== LOC_Os03g45390 – glucan endo-1,3-beta-D-glucosidase, Oryza sativa ==

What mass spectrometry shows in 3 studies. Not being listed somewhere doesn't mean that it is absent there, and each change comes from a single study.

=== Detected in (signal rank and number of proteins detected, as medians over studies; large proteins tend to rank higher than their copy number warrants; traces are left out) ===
leaf (Oryza sativa with Magnaporthe oryzae)  rank 520 of 2300 (1 study)
anther  rank 1400 of 2000 (1 study)
shoot (Oryza sativa with Rhizoctonia solani)  rank 2700 of 4300 (1 study)

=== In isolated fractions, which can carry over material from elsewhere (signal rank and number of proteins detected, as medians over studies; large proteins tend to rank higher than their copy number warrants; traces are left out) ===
shoot, extracellular vesicles (Oryza sativa with Rhizoctonia solani)  rank 710 of 3300 (1 study)
shoot, extracellular vesicles  rank 930 of 3900 (1 study)